**CAVIN2 Uncharacterized protein, Cavia porcellus**

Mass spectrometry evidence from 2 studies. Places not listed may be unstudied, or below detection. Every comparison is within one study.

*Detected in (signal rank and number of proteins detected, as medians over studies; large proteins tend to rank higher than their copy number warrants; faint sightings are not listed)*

choroid | no. 770 of 6700 (1 study)
sclera | no. 2200 of 6100 (1 study)

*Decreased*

left ventricle free wall of guinea pig hearts | aortic constriction plus isoproterenol heart failure vs sham control | 1.5x (n=4)